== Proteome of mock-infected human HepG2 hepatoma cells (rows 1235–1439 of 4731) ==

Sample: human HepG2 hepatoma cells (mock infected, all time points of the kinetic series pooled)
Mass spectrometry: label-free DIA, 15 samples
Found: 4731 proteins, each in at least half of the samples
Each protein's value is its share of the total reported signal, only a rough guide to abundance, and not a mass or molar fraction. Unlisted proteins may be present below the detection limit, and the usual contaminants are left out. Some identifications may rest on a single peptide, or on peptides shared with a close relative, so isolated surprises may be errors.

1235. PLA2G15 (Lysosomal phospholipase A and acyltransferase) | 130 ppm
1236. GLYR1 (Cytokine-like nuclear factor N-PAC) | 120 ppm
1237. MERTK (Tyrosine-protein kinase Mer) | 120 ppm
1238. JAGN1 (Protein jagunal homolog 1) | 120 ppm
1239. GARS1 (Glycine--tRNA ligase) | 120 ppm
1240. SUMF1 (Formylglycine-generating enzyme) | 120 ppm
1241. SPRY4 (Protein sprouty homolog 4) | 120 ppm
1242. CYP2W1 (Cytochrome P450 2W1) | 120 ppm
1243. ITGB1 (Integrin beta-1) | 120 ppm
1244. PRKRA (Interferon-inducible double-stranded RNA-dependent protein kinase activator A) | 120 ppm
1245. PSMC1 (26S proteasome regulatory subunit 4) | 120 ppm
1246. TRIM25 (E3 ubiquitin/ISG15 ligase TRIM25) | 120 ppm
1247. CPSF4 (Cleavage and polyadenylation specificity factor subunit 4) | 120 ppm
1248. QSOX2 (Sulfhydryl oxidase 2) | 120 ppm
1249. HSDL1 (Inactive hydroxysteroid dehydrogenase-like protein 1) | 120 ppm
1250. TUBB2B (Tubulin beta-2B chain) | 120 ppm
1251. TMUB1 (Transmembrane and ubiquitin-like domain-containing protein 1) | 120 ppm
1252. RBP2 (Retinol-binding protein 2) | 120 ppm
1253. ABCC3 (ATP-binding cassette sub-family C member 3) | 120 ppm
1254. TIMMDC1 (Complex I assembly factor TIMMDC1, mitochondrial) | 120 ppm
1255. RPL10A (Large ribosomal subunit protein uL1) | 120 ppm
1256. ELOB (Elongin-B) | 120 ppm
1257. PA2G4 (Proliferation-associated protein 2G4) | 120 ppm
1258. IMPDH2 (Inosine-5'-monophosphate dehydrogenase 2) | 120 ppm
1259. NSUN5 (28S rRNA (cytosine-C(5))-methyltransferase) | 120 ppm
1260. GNA11 (Guanine nucleotide-binding protein subunit alpha-11) | 120 ppm
1261. MIEN1 (Migration and invasion enhancer 1) | 120 ppm
1262. MYO1D (Unconventional myosin-Id) | 120 ppm
1263. EPPK1 (Epiplakin) | 120 ppm
1264. PSMB5 (Proteasome subunit beta type-5) | 120 ppm
1265. PNPLA6 (Patatin-like phospholipase domain-containing protein 6) | 120 ppm
1266. NGDN (Neuroguidin) | 120 ppm
1267. AMACR (Alpha-methylacyl-CoA racemase) | 120 ppm
1268. CSE1L (Exportin-2) | 120 ppm
1269. RUVBL1 (RuvB-like 1) | 120 ppm
1270. QARS1 (Glutamine--tRNA ligase) | 120 ppm
1271. MARS2 (Methionine--tRNA ligase, mitochondrial) | 120 ppm
1272. CYP4F12 (Cytochrome P450 4F12) | 120 ppm
1273. ACOX3 (Peroxisomal acyl-coenzyme A oxidase 3) | 120 ppm
1274. NUP155 (Nuclear pore complex protein Nup155) | 120 ppm
1275. THOC2 (THO complex subunit 2) | 120 ppm
1276. PSMD11 (26S proteasome non-ATPase regulatory subunit 11) | 120 ppm
1277. ITGA6 (Integrin alpha-6) | 120 ppm
1278. TMEM192 (Transmembrane protein 192) | 120 ppm
1279. PES1 (Pescadillo homolog) | 120 ppm
1280. PDLIM1 (PDZ and LIM domain protein 1) | 120 ppm
1281. MISP (Mitotic interactor and substrate of PLK1) | 120 ppm
1282. FDX1 (Adrenodoxin, mitochondrial) | 120 ppm
1283. ABCC1 (Multidrug resistance-associated protein 1) | 120 ppm
1284. NAP1L1 (Nucleosome assembly protein 1-like 1) | 120 ppm
1285. SEC31A (Protein transport protein Sec31A) | 120 ppm
1286. EPHX2 (Bifunctional epoxide hydrolase 2) | 120 ppm
1287. DDX18 (ATP-dependent RNA helicase DDX18) | 120 ppm
1288. SEC23A (Protein transport protein Sec23A) | 120 ppm
1289. GPI (Glucose-6-phosphate isomerase) | 120 ppm
1290. ATP6V1A (V-type proton ATPase catalytic subunit A) | 120 ppm
1291. CANT1 (Soluble calcium-activated nucleotidase 1) | 120 ppm
1292. TBL3 (Transducin beta-like protein 3) | 120 ppm
1293. SERPINB6 (Serpin B6) | 120 ppm
1294. UBE2N (Ubiquitin-conjugating enzyme E2 N) | 120 ppm
1295. SMIM1 (Small integral membrane protein 1) | 120 ppm
1296. CSTF3 (Cleavage stimulation factor subunit 3) | 120 ppm
1297. UGT1A6 (UDP-glucuronosyltransferase 1A6) | 120 ppm
1298. SEC61B (Protein transport protein Sec61 subunit beta) | 120 ppm
1299. NDUFA4 (Cytochrome c oxidase subunit NDUFA4) | 120 ppm
1300. NMNAT1 (Nicotinamide/nicotinic acid mononucleotide adenylyltransferase 1) | 120 ppm
1301. SF3B6 (Splicing factor 3B subunit 6) | 120 ppm
1302. RER1 (Protein RER1) | 120 ppm
1303. NDUFA10 (NADH dehydrogenase [ubiquinone] 1 alpha subcomplex subunit 10, mitochondrial) | 120 ppm
1304. TRIP12 (E3 ubiquitin-protein ligase TRIP12) | 120 ppm
1305. GLO1 (Lactoylglutathione lyase) | 120 ppm
1306. HSD17B8 ((3R)-3-hydroxyacyl-CoA dehydrogenase) | 120 ppm
1307. ROMO1 (Reactive oxygen species modulator 1) | 120 ppm
1308. SUPV3L1 (ATP-dependent RNA helicase SUPV3L1, mitochondrial) | 120 ppm
1309. GNA13 (Guanine nucleotide-binding protein subunit alpha-13) | 120 ppm
1310. ARPC5L (Actin-related protein 2/3 complex subunit 5-like protein) | 120 ppm
1311. TRAM1 (Translocating chain-associated membrane protein 1) | 120 ppm
1312. DNAJC19 (Mitochondrial import inner membrane translocase subunit TIM14) | 120 ppm
1313. FECH (Ferrochelatase, mitochondrial) | 120 ppm
1314. PGLS (6-phosphogluconolactonase) | 120 ppm
1315. RTCB (RNA-splicing ligase RtcB homolog) | 120 ppm
1316. SCFD2 (Sec1 family domain-containing protein 2) | 120 ppm
1317. ABCB6 (ATP-binding cassette sub-family B member 6) | 120 ppm
1318. GNPDA1 (Glucosamine-6-phosphate deaminase 1) | 120 ppm
1319. NUP133 (Nuclear pore complex protein Nup133) | 120 ppm
1320. LIN7C (Protein lin-7 homolog C) | 120 ppm
1321. VARS1 (Valine--tRNA ligase) | 120 ppm
1322. EXOSC6 (Exosome complex component MTR3) | 120 ppm
1323. SRPRA (Signal recognition particle receptor subunit alpha) | 120 ppm
1324. BAZ2A (Bromodomain adjacent to zinc finger domain protein 2A) | 120 ppm
1325. NAXE (NAD(P)H-hydrate epimerase) | 120 ppm
1326. ACTR2 (Actin-related protein 2) | 120 ppm
1327. IQGAP2 (Ras GTPase-activating-like protein IQGAP2) | 120 ppm
1328. OXA1L (Mitochondrial inner membrane protein OXA1L) | 120 ppm
1329. ERGIC1 (Endoplasmic reticulum-Golgi intermediate compartment protein 1) | 120 ppm
1330. EMD (Emerin) | 120 ppm
1331. TMED10 (Transmembrane emp24 domain-containing protein 10) | 120 ppm
1332. ASB6 (Ankyrin repeat and SOCS box protein 6) | 120 ppm
1333. GFM2 (Ribosome-releasing factor 2, mitochondrial) | 120 ppm
1334. PNPO (Pyridoxine-5'-phosphate oxidase) | 120 ppm
1335. FAHD2A (Oxaloacetate tautomerase FAHD2A, mitochondrial) | 120 ppm
1336. LMF2 (Lipase maturation factor 2) | 120 ppm
1337. GBA | 120 ppm
1338. ESD (S-formylglutathione hydrolase) | 110 ppm
1339. YIPF6 (Protein YIPF6) | 110 ppm
1340. RBM28 (RNA-binding protein 28) | 110 ppm
1341. LEMD2 (LEM domain-containing protein 2) | 110 ppm
1342. PSMB3 (Proteasome subunit beta type-3) | 110 ppm
1343. AHCY (Adenosylhomocysteinase) | 110 ppm
1344. POLR2H (DNA-directed RNA polymerases I, II, and III subunit RPABC3) | 110 ppm
1345. SUMF2 (Inactive C-alpha-formylglycine-generating enzyme 2) | 110 ppm
1346. LAS1L (Ribosomal biogenesis protein LAS1L) | 110 ppm
1347. ZNF326 (DBIRD complex subunit ZNF326) | 110 ppm
1348. CYP51A1 (Lanosterol 14-alpha demethylase) | 110 ppm
1349. TEX264 (Testis-expressed protein 264) | 110 ppm
1350. YIPF5 (Protein YIPF5) | 110 ppm
1351. ZMPSTE24 (CAAX prenyl protease 1 homolog) | 110 ppm
1352. NUP50 (Nuclear pore complex protein Nup50) | 110 ppm
1353. NOS3 (Nitric oxide synthase 3) | 110 ppm
1354. CNP (2',3'-cyclic-nucleotide 3'-phosphodiesterase) | 110 ppm
1355. ACP1 (Low molecular weight phosphotyrosine protein phosphatase) | 110 ppm
1356. SART1 (U4/U6.U5 tri-snRNP-associated protein 1) | 110 ppm
1357. BLVRA (Biliverdin reductase A) | 110 ppm
1358. RAB35 (Ras-related protein Rab-35) | 110 ppm
1359. GDPD1 (Lysophospholipase D GDPD1) | 110 ppm
1360. CUTA (Protein CutA) | 110 ppm
1361. NOP9 (Nucleolar protein 9) | 110 ppm
1362. CLIC4 (Chloride intracellular channel protein 4) | 110 ppm
1363. SLC30A7 (Zinc transporter 7) | 110 ppm
1364. MRPL48 (Large ribosomal subunit protein mL48) | 110 ppm
1365. TMED5 (Transmembrane emp24 domain-containing protein 5) | 110 ppm
1366. XRN2 (5'-3' exoribonuclease 2) | 110 ppm
1367. TMEM30A (Cell cycle control protein 50A) | 110 ppm
1368. APOOL (MICOS complex subunit MIC27) | 110 ppm
1369. PICALM (Phosphatidylinositol-binding clathrin assembly protein) | 110 ppm
1370. GOLGA2 (Golgin subfamily A member 2) | 110 ppm
1371. TMOD3 (Tropomodulin-3) | 110 ppm
1372. UTRN (Utrophin) | 110 ppm
1373. AHCYL2 (Adenosylhomocysteinase 3) | 110 ppm
1374. MRPL4 (Large ribosomal subunit protein uL4m) | 110 ppm
1375. PUS1 (Pseudouridylate synthase 1 homolog) | 110 ppm
1376. PLOD1 (Procollagen-lysine,2-oxoglutarate 5-dioxygenase 1) | 110 ppm
1377. NCBP2 (Nuclear cap-binding protein subunit 2) | 110 ppm
1378. SSB (Lupus La protein) | 110 ppm
1379. NIFK (MKI67 FHA domain-interacting nucleolar phosphoprotein) | 110 ppm
1380. MRPL55 (Large ribosomal subunit protein mL55) | 110 ppm
1381. NUP153 (Nuclear pore complex protein Nup153) | 110 ppm
1382. CSTF1 (Cleavage stimulation factor subunit 1) | 110 ppm
1383. FIP1L1 (Pre-mRNA 3'-end-processing factor FIP1) | 110 ppm
1384. SMARCA5 (SWI/SNF-related matrix-associated actin-dependent regulator of chromatin subfamily A member 5) | 110 ppm
1385. ACSF3 (Malonate--CoA ligase ACSF3, mitochondrial) | 110 ppm
1386. HACL1 (2-hydroxyacyl-CoA lyase 1) | 110 ppm
1387. PSMA5 (Proteasome subunit alpha type-5) | 110 ppm
1388. GPD1 (Glycerol-3-phosphate dehydrogenase [NAD(+)], cytoplasmic) | 110 ppm
1389. USP5 (Ubiquitin carboxyl-terminal hydrolase 5) | 110 ppm
1390. NUDT21 (Cleavage and polyadenylation specificity factor subunit 5) | 110 ppm
1391. SORD (Sorbitol dehydrogenase) | 110 ppm
1392. WFS1 (Wolframin) | 110 ppm
1393. PPP1CA (Serine/threonine-protein phosphatase PP1-alpha catalytic subunit) | 110 ppm
1394. NCLN (BOS complex subunit NCLN) | 110 ppm
1395. KRTCAP2 (Dolichyl-diphosphooligosaccharide--protein glycosyltransferase subunit KCP2) | 110 ppm
1396. XPNPEP2 (Xaa-Pro aminopeptidase 2) | 110 ppm
1397. SMC3 (Structural maintenance of chromosomes protein 3) | 110 ppm
1398. OVCA2 (Esterase OVCA2) | 110 ppm
1399. HSPA1L (Heat shock 70 kDa protein 1-like) | 110 ppm
1400. GALM (Galactose mutarotase) | 110 ppm
1401. HNRNPA0 (Heterogeneous nuclear ribonucleoprotein A0) | 110 ppm
1402. CYP20A1 (Cytochrome P450 20A1) | 110 ppm
1403. SURF6 (Surfeit locus protein 6) | 110 ppm
1404. BDH1 (D-beta-hydroxybutyrate dehydrogenase, mitochondrial) | 110 ppm
1405. DDX1 (ATP-dependent RNA helicase DDX1) | 110 ppm
1406. CEACAM1 (Cell adhesion molecule CEACAM1) | 110 ppm
1407. HINT3 (Adenosine 5'-monophosphoramidase HINT3) | 110 ppm
1408. SEPTIN11 (Septin-11) | 110 ppm
1409. PISD (Phosphatidylserine decarboxylase proenzyme, mitochondrial) | 110 ppm
1410. HEATR1 (HEAT repeat-containing protein 1) | 110 ppm
1411. PLEKHG4B (Pleckstrin homology domain-containing family G member 4B) | 110 ppm
1412. COPB1 (Coatomer subunit beta) | 110 ppm
1413. DNAJA2 (DnaJ homolog subfamily A member 2) | 110 ppm
1414. MRPS12 (Small ribosomal subunit protein uS12m) | 110 ppm
1415. PPTC7 (Protein phosphatase PTC7 homolog) | 110 ppm
1416. NOL7 (U3 small nucleolar RNA-associated protein NOL7) | 110 ppm
1417. COPE (Coatomer subunit epsilon) | 110 ppm
1418. DHRS7 (Dehydrogenase/reductase SDR family member 7) | 110 ppm
1419. SGSH (N-sulphoglucosamine sulphohydrolase) | 110 ppm
1420. PKD1 (Polycystin-1) | 110 ppm
1421. USP14 (Ubiquitin carboxyl-terminal hydrolase 14) | 110 ppm
1422. SLC12A7 (Solute carrier family 12 member 7) | 110 ppm
1423. ACOT13 (Acyl-coenzyme A thioesterase 13) | 110 ppm
1424. SLC5A6 (Sodium-dependent multivitamin transporter) | 110 ppm
1425. PPP2R1A (Serine/threonine-protein phosphatase 2A 65 kDa regulatory subunit A alpha isoform) | 110 ppm
1426. BCL2L13 (Bcl-2-like protein 13) | 110 ppm
1427. MRPL43 (Large ribosomal subunit protein mL43) | 110 ppm
1428. HS2ST1 (Heparan sulfate 2-O-sulfotransferase 1) | 110 ppm
1429. SAMHD1 (Deoxynucleoside triphosphate triphosphohydrolase SAMHD1) | 110 ppm
1430. SERPINB9 (Serpin B9) | 110 ppm
1431. PEX11B (Peroxisomal membrane protein 11B) | 110 ppm
1432. PSMC2 (26S proteasome regulatory subunit 7) | 110 ppm
1433. FKBP9 (Peptidyl-prolyl cis-trans isomerase FKBP9) | 110 ppm
1434. RAB1A (Ras-related protein Rab-1A) | 110 ppm
1435. DHX38 (Pre-mRNA-splicing factor ATP-dependent RNA helicase PRP16) | 110 ppm
1436. ACLY (ATP-citrate synthase) | 110 ppm
1437. NCSTN (Nicastrin) | 110 ppm
1438. DPYSL2 (Dihydropyrimidinase-related protein 2) | 110 ppm
1439. LONP2 (Lon protease homolog 2, peroxisomal) | 110 ppm